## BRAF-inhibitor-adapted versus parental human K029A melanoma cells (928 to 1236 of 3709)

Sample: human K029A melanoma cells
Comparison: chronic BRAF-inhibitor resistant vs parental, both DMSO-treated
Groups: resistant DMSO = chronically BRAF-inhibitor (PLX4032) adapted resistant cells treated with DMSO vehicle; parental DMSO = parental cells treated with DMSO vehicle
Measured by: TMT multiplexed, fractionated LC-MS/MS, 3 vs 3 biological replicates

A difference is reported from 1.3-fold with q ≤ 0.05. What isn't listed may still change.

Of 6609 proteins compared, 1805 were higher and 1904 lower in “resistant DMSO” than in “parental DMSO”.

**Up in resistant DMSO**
AHDC1 – Transcription factor Gibbin [Q5TGY3]: 2.5x, 3/3 agree
DUSP6 – Dual specificity protein phosphatase 6 [Q16828]: 2.5x, 3/3 agree
ASB6 – Ankyrin repeat and SOCS box protein 6 [Q9NWX5]: 2.5x, 3/3 agree
SLC30A7 – Zinc transporter 7 [Q8NEW0]: 2.5x, 3/3 agree
TAGLN2 – Transgelin-2 [P37802]: 2.5x, 3/3 agree
FTSJ1 – tRNA (cytidine(32)/guanosine(34)-2'-O)-methyltransferase [Q9UET6]: 2.5x, 3/3 agree
GPSM1 – G-protein-signaling modulator 1 [A0A0A0MRC4]: 2.5x, 3/3 agree
PCMTD1 – Protein-L-isoaspartate O-methyltransferase domain-containing protein 1 [Q96MG8]: 2.5x, 3/3 agree
FXR2 – RNA-binding protein FXR2 [P51116]: 2.5x, 3/3 agree
SLC25A24 – Mitochondrial adenyl nucleotide antiporter SLC25A24 [Q6NUK1]: 2.5x, 3/3 agree
FBXL19 – F-box/LRR-repeat protein 19 [Q6PCT2]: 2.5x, 3/3 agree
TXNDC17 – Thioredoxin domain-containing protein 17 [Q9BRA2]: 2.5x, 3/3 agree
ERCC1 – DNA excision repair protein ERCC-1 [P07992]: 2.5x, 3/3 agree
UVSSA – UV-stimulated scaffold protein A [Q2YD98]: 2.4x, 3/3 agree
PAGE5 – P antigen family member 5 [Q96GU1]: 2.4x, 3/3 agree
PGM2L1 – Glucose 1,6-bisphosphate synthase [Q6PCE3]: 2.4x, 3/3 agree
DRAP1 – Dr1-associated corepressor [C9JCC6]: 2.4x, 3/3 agree
PTPN12 – Tyrosine-protein phosphatase non-receptor type 12 [Q05209]: 2.4x, 3/3 agree
COTL1 – Coactosin-like protein [Q14019]: 2.4x, 3/3 agree
TRIM14 – Tripartite motif-containing protein 14 [Q14142]: 2.4x, 3/3 agree
TRPV4 – Transient receptor potential cation channel subfamily V member 4 [Q9HBA0]: 2.4x, 3/3 agree
TRMT11 – tRNA (guanine(10)-N(2))-methyltransferase TRMT11 [Q7Z4G4]: 2.4x, 3/3 agree
PPP1R13L – RelA-associated inhibitor [Q8WUF5]: 2.4x, 3/3 agree
FKBP10 – Peptidyl-prolyl cis-trans isomerase FKBP10 [Q96AY3]: 2.4x, 3/3 agree
HYI – Putative hydroxypyruvate isomerase [F6UJY1]: 2.4x, 3/3 agree
PXN – Paxillin [A0A1B0GTU4]: 2.4x, 3/3 agree
CSRP2 – Cysteine and glycine-rich protein 2 [F8VW96]: 2.4x, 3/3 agree
APEX2 – DNA-(apurinic or apyrimidinic site) endonuclease 2 [Q9UBZ4]: 2.4x, 3/3 agree
EXOSC6 – Exosome complex component MTR3 [Q5RKV6]: 2.4x, 3/3 agree
PYGO2 – Pygopus homolog 2 [Q9BRQ0]: 2.4x, 3/3 agree
LRRC8E – Volume-regulated anion channel subunit LRRC8E [Q6NSJ5]: 2.4x, 3/3 agree
CASP4 – Caspase-4 [P49662]: 2.4x, 3/3 agree
C2CD2L – Phospholipid transfer protein C2CD2L [O14523]: 2.4x, 3/3 agree
TKFC – Triokinase/FMN cyclase [Q3LXA3]: 2.4x, 3/3 agree
ZFP36L2 – mRNA decay activator protein ZFP36L2 [P47974]: 2.4x, 3/3 agree
SMURF2 – E3 ubiquitin-protein ligase SMURF2 [Q9HAU4]: 2.4x, 3/3 agree
THG1L – Probable tRNA(His) guanylyltransferase [Q9NWX6]: 2.3x, 3/3 agree
PLXND1 – Plexin-D1 [Q9Y4D7]: 2.3x, 3/3 agree
ZFHX4 – Zinc finger homeobox protein 4 [Q86UP3]: 2.3x, 3/3 agree
EIF6 – Eukaryotic translation initiation factor 6 [P56537]: 2.3x, 3/3 agree
FBXL18 – F-box/LRR-repeat protein 18 [Q96ME1]: 2.3x, 3/3 agree
DHPS – Deoxyhypusine synthase [A0A087WZK0]: 2.3x, 3/3 agree
OGA – Protein O-GlcNAcase [O60502]: 2.3x, 3/3 agree
GNE – Bifunctional UDP-N-acetylglucosamine 2-epimerase/N-acetylmannosamine kinase [Q9Y223]: 2.3x, 3/3 agree
LDLR – Low-density lipoprotein receptor [J3KMZ9]: 2.3x, 3/3 agree
VAV2 – Guanine nucleotide exchange factor VAV2 [P52735]: 2.3x, 3/3 agree
TLE4 – Transducin-like enhancer protein 4 [Q04727]: 2.3x, 3/3 agree
LPCAT4 – Lysophospholipid acyltransferase LPCAT4 [Q643R3]: 2.3x, 3/3 agree
TAMM41 – Phosphatidate cytidylyltransferase, mitochondrial [Q96BW9]: 2.3x, 3/3 agree
TRIM44 – Tripartite motif-containing protein 44 [Q96DX7]: 2.3x, 3/3 agree
EHD4 – EH domain-containing protein 4 [Q9H223]: 2.3x, 3/3 agree
IFI35 – Interferon-induced 35 kDa protein [P80217]: 2.3x, 3/3 agree
SH3KBP1 – SH3 domain-containing kinase-binding protein 1 [Q96B97]: 2.3x, 3/3 agree
SLC7A5 – Large neutral amino acids transporter small subunit 1 [Q01650]: 2.3x, 3/3 agree
CENATAC – Centrosomal AT-AC splicing factor [Q86UT8]: 2.3x, 3/3 agree
SLAIN2 – SLAIN motif-containing protein 2 [Q9P270]: 2.3x, 3/3 agree
TSC22D1 – TSC22 domain family protein 1 [Q15714]: 2.3x, 3/3 agree
PRKCSH – Glucosidase 2 subunit beta [K7ELL7]: 2.3x, 3/3 agree
LDB1 – LIM domain-binding protein 1 [Q86U70]: 2.3x, 3/3 agree
MRI1 – Methylthioribose-1-phosphate isomerase [Q9BV20]: 2.3x, 3/3 agree
FHOD1 – FH1/FH2 domain-containing protein 1 [Q9Y613]: 2.3x, 3/3 agree
NACC1 – Nucleus accumbens-associated protein 1 [Q96RE7]: 2.3x, 3/3 agree
PHF19 – PHD finger protein 19 [A0A087X169]: 2.3x, 3/3 agree
SMAD3 – Mothers against decapentaplegic homolog 3 [P84022]: 2.3x, 3/3 agree
TIMM17B – Mitochondrial import inner membrane translocase subunit Tim17-B [O60830]: 2.3x, 3/3 agree
HEG1 – Protein HEG homolog 1 [Q9ULI3]: 2.3x, 3/3 agree
NMI – N-myc-interactor [Q13287]: 2.3x, 3/3 agree
EXOSC5 – Exosome complex component RRP46 [Q9NQT4]: 2.2x, 3/3 agree
IFT70B – Intraflagellar transport protein 70B [Q8N4P2]: 2.2x, 3/3 agree
NFATC2 – Nuclear factor of activated T-cells, cytoplasmic 2 [Q13469]: 2.2x, 3/3 agree
TERF2IP – Telomeric repeat-binding factor 2-interacting protein 1 [Q9NYB0]: 2.2x, 3/3 agree
DTWD1 – tRNA-uridine aminocarboxypropyltransferase 1 [Q8N5C7]: 2.2x, 3/3 agree
MOCS3 – Adenylyltransferase and sulfurtransferase MOCS3 [O95396]: 2.2x, 3/3 agree
RSBN1 – Lysine-specific demethylase 9 [Q5VWQ0]: 2.2x, 3/3 agree
NFXL1 – NF-X1-type zinc finger protein NFXL1 [Q6ZNB6]: 2.2x, 3/3 agree
OTUD5 – OTU domain-containing protein 5 [Q96G74]: 2.2x, 3/3 agree
SACS – Sacsin [Q9NZJ4]: 2.2x, 3/3 agree
NSUN6 – tRNA (cytosine(72)-C(5))-methyltransferase NSUN6 [Q8TEA1]: 2.2x, 3/3 agree
TACC3 – Transforming acidic coiled-coil-containing protein 3 [Q9Y6A5]: 2.2x, 3/3 agree
ITGA6 – Integrin alpha-6 [P23229]: 2.2x, 3/3 agree
ABHD14A-ACY1 – ABHD14A-ACY1 readthrough [A0A1B0GW23]: 2.2x, 3/3 agree
TXNDC12 – Thioredoxin domain-containing protein 12 [O95881]: 2.2x, 3/3 agree
CNTNAP1 – Contactin-associated protein 1 [P78357]: 2.2x, 3/3 agree
ETV4 – ETS translocation variant 4 [P43268]: 2.2x, 3/3 agree
PFN1 – Profilin-1 [P07737]: 2.2x, 3/3 agree
ZHX3 – Zinc fingers and homeoboxes protein 3 [Q9H4I2]: 2.2x, 3/3 agree
GPATCH4 – G patch domain-containing protein 4 [Q5T3I0]: 2.2x, 3/3 agree
PPP1R14B – Protein phosphatase 1 regulatory subunit 14B [Q96C90]: 2.2x, 3/3 agree
THEM4 – Acyl-coenzyme A thioesterase THEM4 [Q5T1C6]: 2.2x, 3/3 agree
TNFRSF1A – Tumor necrosis factor receptor superfamily member 1A [P19438]: 2.2x, 3/3 agree
RNF167 – E3 ubiquitin-protein ligase RNF167 [Q9H6Y7]: 2.2x, 3/3 agree
AGFG2 – Arf-GAP domain and FG repeat-containing protein 2 [O95081]: 2.2x, 3/3 agree
DYSF – Dysferlin [O75923]: 2.2x, 3/3 agree
SYDE1 – Rho GTPase-activating protein SYDE1 [Q6ZW31]: 2.2x, 3/3 agree
XPC – DNA repair protein complementing XP-C cells [Q01831]: 2.2x, 3/3 agree
METTL3 – N(6)-adenosine-methyltransferase catalytic subunit METTL3 [Q86U44]: 2.2x, 3/3 agree
CEP83 – Centrosomal protein of 83 kDa [Q9Y592]: 2.2x, 3/3 agree
LCMT2 – tRNA wybutosine-synthesizing protein 4 [O60294]: 2.2x, 3/3 agree
ALDH3A2 – Aldehyde dehydrogenase family 3 member A2 [P51648]: 2.2x, 3/3 agree
GABARAPL2 – Gamma-aminobutyric acid receptor-associated protein-like 2 [P60520]: 2.2x, 3/3 agree
TPM1 – Tropomyosin alpha-1 chain [P09493]: 2.2x, 3/3 agree
SASS6 – Spindle assembly abnormal protein 6 homolog [Q6UVJ0]: 2.2x, 3/3 agree
LMO7 – LIM domain only protein 7 [Q8WWI1]: 2.2x, 3/3 agree
PHF8 – Histone lysine demethylase PHF8 [Q9UPP1]: 2.2x, 3/3 agree
MCL1 – Induced myeloid leukemia cell differentiation protein Mcl-1 [Q07820]: 2.2x, 3/3 agree
WDR6 – WD repeat-containing protein 6 [A0A087X295]: 2.2x, 3/3 agree
MCM4 – DNA replication licensing factor MCM4 [A0A3B3IT92]: 2.2x, 3/3 agree
UBE2K – Ubiquitin-conjugating enzyme E2 K [P61086]: 2.2x, 3/3 agree
MCM2 – DNA replication licensing factor MCM2 [P49736]: 2.2x, 3/3 agree
COL19A1 – Collagen alpha-1(XIX) chain [Q14993]: 2.2x, 3/3 agree
APBB2 – Amyloid beta precursor protein binding family B member 2 [Q92870]: 2.2x, 3/3 agree
SDC1 – Syndecan-1 [P18827]: 2.2x, 3/3 agree
CFDP1 – Craniofacial development protein 1 [Q9UEE9]: 2.1x, 3/3 agree
MCM7 – DNA replication licensing factor MCM7 [P33993]: 2.1x, 3/3 agree
LETM1 – Mitochondrial proton/calcium exchanger protein [O95202]: 2.1x, 3/3 agree
ZNF91 – Zinc finger protein 91 [Q05481]: 2.1x, 3/3 agree
DDX19A – ATP-dependent RNA helicase DDX19A [Q9NUU7]: 2.1x, 3/3 agree
WDR54 – WD repeat-containing protein 54 [Q9H977]: 2.1x, 3/3 agree
CDKN2AIP – CDKN2A-interacting protein [Q9NXV6]: 2.1x, 3/3 agree
POU2F1 – POU domain, class 2, transcription factor 1 [P14859]: 2.1x, 3/3 agree
CKAP4 – Cytoskeleton-associated protein 4 [Q07065]: 2.1x, 3/3 agree
SLC43A3 – Equilibrative nucleobase transporter 1 [Q8NBI5]: 2.1x, 3/3 agree
DLGAP4 – Disks large-associated protein 4 [Q9Y2H0]: 2.1x, 3/3 agree
CD55 – Complement decay-accelerating factor [P08174]: 2.1x, 3/3 agree
ACTR1B – Beta-centractin [P42025]: 2.1x, 3/3 agree
ASF1A – Histone chaperone ASF1A [Q9Y294]: 2.1x, 3/3 agree
SPAG7 – Sperm-associated antigen 7 [O75391]: 2.1x, 3/3 agree
ABLIM1 – Actin-binding LIM protein 1 [A0A3B3IS55]: 2.1x, 3/3 agree
TFDP1 – Transcription factor Dp-1 [Q14186]: 2.1x, 3/3 agree
DDX20 – Probable ATP-dependent RNA helicase DDX20 [Q9UHI6]: 2.1x, 3/3 agree
MCM6 – DNA replication licensing factor MCM6 [Q14566]: 2.1x, 3/3 agree
UHRF1 – E3 ubiquitin-protein ligase UHRF1 [A0A087WTW0]: 2.1x, 3/3 agree
CEP135 – Centrosomal protein of 135 kDa [Q66GS9]: 2.1x, 3/3 agree
OTUD4 – OTU domain-containing protein 4 [Q01804]: 2.1x, 3/3 agree
ATF7IP – Activating transcription factor 7-interacting protein 1 [Q6VMQ6]: 2.1x, 3/3 agree
CNN2 – Calponin [B4DUT8]: 2.1x, 3/3 agree
TTI2 – TELO2-interacting protein 2 [Q6NXR4]: 2.1x, 3/3 agree
HSPBP1 – Hsp70-binding protein 1 [Q9NZL4]: 2.1x, 3/3 agree
IMMP2L – Mitochondrial inner membrane protease subunit 2 [Q96T52]: 2.1x, 3/3 agree
CAPN7 – Calpain-7 [Q9Y6W3]: 2.1x, 3/3 agree
MTG2 – Mitochondrial ribosome-associated GTPase 2 [Q9H4K7]: 2.1x, 3/3 agree
PIN4 – Peptidyl-prolyl cis-trans isomerase NIMA-interacting 4 [Q9Y237]: 2.1x, 3/3 agree
UHRF2 – E3 ubiquitin-protein ligase UHRF2 [Q96PU4]: 2.1x, 3/3 agree
TXNL4B – Thioredoxin-like protein 4B [Q9NX01]: 2.1x, 3/3 agree
AKR1B1 – Aldo-keto reductase family 1 member B1 [P15121]: 2.1x, 3/3 agree
PSME2 – Proteasome activator complex subunit 2 [A0A087X1Z3]: 2.1x, 3/3 agree
DDR2 – Discoidin domain-containing receptor 2 [Q16832]: 2.1x, 3/3 agree
TSPAN31 – Tetraspanin-31 [Q12999]: 2.1x, 3/3 agree
FOCAD – Focadhesin [Q5VW36]: 2.1x, 3/3 agree
DCAF16 – DDB1- and CUL4-associated factor 16 [Q9NXF7]: 2.1x, 3/3 agree
ERBB3 – Receptor tyrosine-protein kinase erbB-3 [P21860]: 2.1x, 3/3 agree
DMWD – Dystrophia myotonica WD repeat-containing protein [Q09019]: 2.1x, 3/3 agree
SLBP – Histone RNA hairpin-binding protein [F8W8D3]: 2x, 3/3 agree
C1orf122 – Uncharacterized protein C1orf122 [Q6ZSJ8]: 2x, 3/3 agree
TOR1AIP2 – Torsin-1A-interacting protein 2 [Q8NFQ8]: 2x, 3/3 agree

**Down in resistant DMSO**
PCYT2 – Ethanolamine-phosphate cytidylyltransferase [Q99447]: 2.7x, 3/3 agree
IGF2R – Cation-independent mannose-6-phosphate receptor [P11717]: 2.7x, 3/3 agree
SLC35B2 – Adenosine 3'-phospho 5'-phosphosulfate transporter 1 [Q8TB61]: 2.7x, 3/3 agree
TAPBP – Tapasin [A0A0A0MSV9]: 2.7x, 3/3 agree
NPC1 – NPC intracellular cholesterol transporter 1 [O15118]: 2.7x, 3/3 agree
SMCHD1 – Structural maintenance of chromosomes flexible hinge domain-containing protein 1 [A6NHR9]: 2.7x, 3/3 agree
SLC25A17 – Peroxisomal membrane protein PMP34 [O43808]: 2.7x, 3/3 agree
PANX1 – Pannexin-1 [Q96RD7]: 2.7x, 3/3 agree
RAB3A – Ras-related protein Rab-3A [P20336]: 2.7x, 3/3 agree
ABHD16A – Phosphatidylserine lipase ABHD16A [O95870]: 2.7x, 3/3 agree
HIP1R – Huntingtin-interacting protein 1-related protein [O75146]: 2.7x, 3/3 agree
ALDH1L2 – Mitochondrial 10-formyltetrahydrofolate dehydrogenase [Q3SY69]: 2.7x, 3/3 agree
RNF185 – E3 ubiquitin-protein ligase RNF185 [Q96GF1]: 2.7x, 3/3 agree
ABHD12 – Lysophosphatidylserine lipase ABHD12 [Q8N2K0]: 2.7x, 3/3 agree
A0A1W2PP11 – Presenilin-associated rhomboid-like protein, mitochondrial: 2.7x, 3/3 agree
ADGRG6 – Adhesion G-protein coupled receptor G6 [Q86SQ4]: 2.7x, 3/3 agree
MAGED2 – Melanoma-associated antigen D2 [Q9UNF1]: 2.7x, 3/3 agree
MFN1 – Mitofusin-1 [Q8IWA4]: 2.7x, 3/3 agree
CEP170B – Centrosomal protein of 170 kDa protein B [J3KQR7]: 2.7x, 3/3 agree
PRKCZ – Protein kinase C zeta type [Q05513]: 2.7x, 3/3 agree
PHC3 – Polyhomeotic-like protein 3 [Q8NDX5]: 2.7x, 3/3 agree
GCA – Grancalcin [P28676]: 2.7x, 3/3 agree
MYH10 – Myosin-10 [P35580]: 2.7x, 3/3 agree
FKBP1A – Peptidyl-prolyl cis-trans isomerase FKBP1A [P62942]: 2.7x, 3/3 agree
SLC25A1 – Tricarboxylate transport protein, mitochondrial [P53007]: 2.7x, 3/3 agree
PPP6R2 – Serine/threonine-protein phosphatase 6 regulatory subunit 2 [O75170]: 2.7x, 3/3 agree
ITPR2 – Inositol 1,4,5-trisphosphate-gated calcium channel ITPR2 [Q14571]: 2.7x, 3/3 agree
DBI – Acyl-CoA-binding protein [P07108]: 2.7x, 3/3 agree
XPNPEP1 – Xaa-Pro aminopeptidase 1 [Q9NQW7]: 2.7x, 3/3 agree
BPGM – Bisphosphoglycerate mutase [P07738]: 2.7x, 3/3 agree
PTPN13 – Tyrosine-protein phosphatase non-receptor type 13 [Q12923]: 2.6x, 3/3 agree
RPS6KA5 – Ribosomal protein S6 kinase alpha-5 [O75582]: 2.6x, 3/3 agree
MCC – Colorectal mutant cancer protein [P23508]: 2.6x, 3/3 agree
PPIG – Peptidyl-prolyl cis-trans isomerase G [Q13427]: 2.6x, 3/3 agree
ATP6V1F – V-type proton ATPase subunit F [Q16864]: 2.6x, 3/3 agree
TRABD – TraB domain-containing protein [J3KPT4]: 2.6x, 3/3 agree
RNF13 – E3 ubiquitin-protein ligase RNF13 [O43567]: 2.6x, 3/3 agree
CCDC43 – Coiled-coil domain-containing protein 43 [Q96MW1]: 2.6x, 3/3 agree
NDST1 – Bifunctional heparan sulfate N-deacetylase/N-sulfotransferase 1 [P52848]: 2.6x, 3/3 agree
MAD2L1BP – MAD2L1-binding protein [Q15013]: 2.6x, 3/3 agree
ARFGAP3 – ADP-ribosylation factor GTPase-activating protein 3 [Q9NP61]: 2.6x, 3/3 agree
CNPY3 – Protein canopy homolog 3 [Q9BT09]: 2.6x, 3/3 agree
VMP1 – Vacuole membrane protein 1 [Q96GC9]: 2.6x, 3/3 agree
SSB – Lupus La protein [P05455]: 2.6x, 3/3 agree
TMEM97 – Sigma intracellular receptor 2 [Q5BJF2]: 2.6x, 3/3 agree
GSTP1 – Glutathione S-transferase P [P09211]: 2.6x, 3/3 agree
IMPA1 – Inositol monophosphatase 1 [P29218]: 2.6x, 3/3 agree
CDK17 – Cyclin-dependent kinase 17 [Q00537]: 2.6x, 3/3 agree
PLEKHM2 – Pleckstrin homology domain-containing family M member 2 [Q8IWE5]: 2.6x, 3/3 agree
SCPEP1 – Retinoid-inducible serine carboxypeptidase [Q9HB40]: 2.6x, 3/3 agree
RRAGC – Ras-related GTP-binding protein C [Q9HB90]: 2.6x, 3/3 agree
HSPB8 – Heat shock protein beta-8 [Q9UJY1]: 2.5x, 3/3 agree
MTHFR – Methylenetetrahydrofolate reductase (NADPH) [P42898]: 2.5x, 3/3 agree
PLXNA1 – Plexin-A1 [Q9UIW2]: 2.5x, 3/3 agree
KLC3 – Kinesin light chain 3 [Q6P597]: 2.5x, 3/3 agree
PIGB – Mannosyltransferase [F5H1S1]: 2.5x, 3/3 agree
CAMLG – Guided entry of tail-anchored proteins factor CAMLG [P49069]: 2.5x, 3/3 agree
SDCBP – Syndecan binding protein (Syntenin), isoform CRA_a [G5EA09]: 2.5x, 3/3 agree
USP54 – Ubiquitin carboxyl-terminal hydrolase 54 [Q70EL1]: 2.5x, 3/3 agree
LNPK – Endoplasmic reticulum junction formation protein lunapark [Q9C0E8]: 2.5x, 3/3 agree
NAGPA – N-acetylglucosamine-1-phosphodiester alpha-N-acetylglucosaminidase [Q9UK23]: 2.5x, 3/3 agree
SPNS1 – Protein spinster homolog 1 [H3BMF4]: 2.5x, 3/3 agree
DYNC1I2 – Cytoplasmic dynein 1 intermediate chain 2 [Q13409]: 2.5x, 3/3 agree
EXOC6B – Exocyst complex component [A0A0U1RRB6]: 2.5x, 3/3 agree
TMEM41B – Transmembrane protein 41B [Q5BJD5]: 2.5x, 3/3 agree
ACAA1 – 3-ketoacyl-CoA thiolase, peroxisomal [P09110]: 2.5x, 3/3 agree
DAB2 – Disabled homolog 2 [P98082]: 2.5x, 3/3 agree
HSPB1 – Heat shock protein beta-1 [P04792]: 2.5x, 3/3 agree
ZDHHC6 – Palmitoyltransferase ZDHHC6 [Q9H6R6]: 2.5x, 3/3 agree
PI4KA – Phosphatidylinositol 4-kinase alpha [P42356]: 2.5x, 3/3 agree
HS1BP3 – HCLS1-binding protein 3 [Q53T59]: 2.5x, 3/3 agree
USP53 – Ubiquitin carboxyl-terminal hydrolase 53 [Q70EK8]: 2.5x, 3/3 agree
GTSE1 – G2 and S phase-expressed protein 1 [Q9NYZ3]: 2.5x, 3/3 agree
STARD7 – StAR-related lipid transfer protein 7, mitochondrial [Q9NQZ5]: 2.5x, 3/3 agree
TYRO3 – Tyrosine-protein kinase receptor TYRO3 [Q06418]: 2.5x, 3/3 agree
RAB17 – Ras-related protein Rab-17 [Q9H0T7]: 2.5x, 3/3 agree
FHL1 – Four and a half LIM domains protein 1 [Q13642]: 2.5x, 3/3 agree
GRK6 – G protein-coupled receptor kinase 6 [P43250]: 2.5x, 3/3 agree
WIPI1 – WD repeat domain phosphoinositide-interacting protein 1 [Q5MNZ9]: 2.5x, 3/3 agree
PLEKHF2 – Pleckstrin homology domain-containing family F member 2 [Q9H8W4]: 2.5x, 3/3 agree
LAMB2 – Laminin subunit beta-2 [P55268]: 2.5x, 3/3 agree
NCOA2 – Nuclear receptor coactivator 2 [Q15596]: 2.5x, 3/3 agree
ACAP3 – Arf-GAP with coiled-coil, ANK repeat and PH domain-containing protein 3 [Q96P50]: 2.5x, 3/3 agree
AGFG1 – Arf-GAP domain and FG repeat-containing protein 1 [P52594]: 2.5x, 3/3 agree
NUSAP1 – Nucleolar and spindle-associated protein 1 [Q9BXS6]: 2.5x, 3/3 agree
TRIM3 – Tripartite motif-containing protein 3 [O75382]: 2.4x, 3/3 agree
ACSF2 – Medium-chain acyl-CoA ligase ACSF2, mitochondrial [Q96CM8]: 2.4x, 3/3 agree
TANC1 – Protein TANC1 [Q9C0D5]: 2.4x, 3/3 agree
RAB11FIP1 – Rab11 family-interacting protein 1 [Q6WKZ4]: 2.4x, 3/3 agree
SACM1L – Phosphatidylinositol-3-phosphatase SAC1 [Q9NTJ5]: 2.4x, 3/3 agree
CDS2 – Phosphatidate cytidylyltransferase 2 [O95674]: 2.4x, 3/3 agree
UEVLD – Ubiquitin-conjugating enzyme E2 variant 3 [Q8IX04]: 2.4x, 3/3 agree
UNC13B – Protein unc-13 homolog B [A0A1B0GUS7]: 2.4x, 3/3 agree
ATP9A – Probable phospholipid-transporting ATPase IIA [O75110]: 2.4x, 3/3 agree
EMD – Emerin [P50402]: 2.4x, 3/3 agree
H0YC42 – Tumor protein D52: 2.4x, 3/3 agree
NUDT4 – Diphosphoinositol polyphosphate phosphohydrolase 2 [Q9NZJ9]: 2.4x, 3/3 agree
MTCH2 – Mitochondrial carrier homolog 2 [Q9Y6C9]: 2.4x, 3/3 agree
SORD – Sorbitol dehydrogenase [Q00796]: 2.4x, 3/3 agree
OPA1 – Dynamin-like GTPase OPA1, mitochondrial [O60313]: 2.4x, 3/3 agree
PLP1 – Myelin proteolipid protein [P60201]: 2.4x, 3/3 agree
GPX4 – Glutathione peroxidase [K7EJ20]: 2.4x, 3/3 agree
DNAJB4 – DnaJ homolog subfamily B member 4 [Q9UDY4]: 2.4x, 3/3 agree
PTRH1 – Peptidyl-tRNA hydrolase [Q86Y79]: 2.4x, 3/3 agree
RALY – RNA-binding protein Raly [Q9UKM9]: 2.4x, 3/3 agree
IFT27 – Intraflagellar transport protein 27 homolog [Q9BW83]: 2.4x, 3/3 agree
MAGEC1 – Melanoma-associated antigen C1 [O60732]: 2.4x, 3/3 agree
UGCG – Ceramide glucosyltransferase [Q16739]: 2.4x, 3/3 agree
ATP6V1D – V-type proton ATPase subunit D [Q9Y5K8]: 2.4x, 3/3 agree
SLC26A6 – Solute carrier family 26 member 6 [Q9BXS9]: 2.4x, 3/3 agree
ST7 – Suppressor of tumorigenicity 7 protein [Q9NRC1]: 2.4x, 3/3 agree
RAB23 – Ras-related protein Rab-23 [Q9ULC3]: 2.4x, 3/3 agree
PIK3C2A – Phosphatidylinositol 4-phosphate 3-kinase C2 domain-containing subunit alpha [O00443]: 2.4x, 3/3 agree
SOD2 – Superoxide dismutase [Mn], mitochondrial [P04179]: 2.4x, 3/3 agree
SLC38A10 – Solute carrier family 38 member 10 [Q9HBR0]: 2.4x, 3/3 agree
RAB29 – Ras-related protein Rab-7L1 [O14966]: 2.4x, 3/3 agree
PYCR1 – Pyrroline-5-carboxylate reductase 1, mitochondrial [P32322]: 2.4x, 3/3 agree
ITPR1 – Inositol 1,4,5-trisphosphate-gated calcium channel ITPR1 [Q14643]: 2.4x, 3/3 agree
NNT – NAD(P) transhydrogenase, mitochondrial [Q13423]: 2.4x, 3/3 agree
SLC38A7 – Sodium-coupled neutral amino acid transporter 7 [Q9NVC3]: 2.4x, 3/3 agree
PIKFYVE – 1-phosphatidylinositol 3-phosphate 5-kinase [Q9Y2I7]: 2.4x, 3/3 agree
TGFBRAP1 – Transforming growth factor-beta receptor-associated protein 1 [Q8WUH2]: 2.4x, 3/3 agree
ACAP2 – Arf-GAP with coiled-coil, ANK repeat and PH domain-containing protein 2 [Q15057]: 2.4x, 3/3 agree
DUSP23 – Dual specificity protein phosphatase 23 [Q9BVJ7]: 2.4x, 3/3 agree
DECR2 – Peroxisomal 2,4-dienoyl-CoA reductase [(3E)-enoyl-CoA-producing] [Q9NUI1]: 2.4x, 3/3 agree
BAZ2B – Bromodomain adjacent to zinc finger domain protein 2B [Q9UIF8]: 2.3x, 3/3 agree
EEIG2 – EEIG family member 2 [Q5T8I3]: 2.3x, 3/3 agree
SCAPER – S phase cyclin A-associated protein in the endoplasmic reticulum [Q9BY12]: 2.3x, 3/3 agree
UBE2J1 – Ubiquitin-conjugating enzyme E2 J1 [Q9Y385]: 2.3x, 3/3 agree
ATP6V1A – V-type proton ATPase catalytic subunit A [P38606]: 2.3x, 3/3 agree
ALDH4A1 – Delta-1-pyrroline-5-carboxylate dehydrogenase, mitochondrial [P30038]: 2.3x, 3/3 agree
TSC1 – Hamartin [Q92574]: 2.3x, 3/3 agree
PALM – Paralemmin-1 [O75781]: 2.3x, 3/3 agree
GATA4 – Transcription factor GATA-4 [P43694]: 2.3x, 3/3 agree
NAPG – Gamma-soluble NSF attachment protein [Q99747]: 2.3x, 3/3 agree
MYO10 – Unconventional myosin-X [A0A0A0MQX1]: 2.3x, 3/3 agree
SMPD2 – Sphingomyelin phosphodiesterase 2 [O60906]: 2.3x, 3/3 agree
MIF – Macrophage migration inhibitory factor [P14174]: 2.3x, 3/3 agree
TBC1D10A – TBC1 domain family member 10A [Q9BXI6]: 2.3x, 3/3 agree
IFRD1 – Interferon-related developmental regulator 1 [O00458]: 2.3x, 3/3 agree
ZNF503 – Zinc finger protein 503 [Q96F45]: 2.3x, 3/3 agree
MYH14 – Myosin-14 [Q7Z406]: 2.3x, 3/3 agree
MCEE – Methylmalonyl-CoA epimerase, mitochondrial [Q96PE7]: 2.3x, 3/3 agree
NRBF2 – Nuclear receptor-binding factor 2 [Q96F24]: 2.3x, 3/3 agree
DSP – Desmoplakin [P15924]: 2.3x, 3/3 agree
SLC25A13 – Electrogenic aspartate/glutamate antiporter SLC25A13, mitochondrial [Q9UJS0]: 2.3x, 3/3 agree
GSR – Glutathione reductase, mitochondrial [P00390]: 2.3x, 3/3 agree
GNPAT – Dihydroxyacetone phosphate acyltransferase [O15228]: 2.3x, 3/3 agree
SNX9 – Sorting nexin-9 [Q9Y5X1]: 2.3x, 3/3 agree
DDT – D-dopachrome decarboxylase [J3KQ18]: 2.3x, 3/3 agree
ACAT2 – Acetyl-CoA acetyltransferase, cytosolic [Q9BWD1]: 2.3x, 3/3 agree
MDH1 – Malate dehydrogenase, cytoplasmic [P40925]: 2.3x, 3/3 agree
ERC1 – ELKS/Rab6-interacting/CAST family member 1 [X6RLX0]: 2.3x, 3/3 agree
FECH – Ferrochelatase, mitochondrial [P22830]: 2.3x, 3/3 agree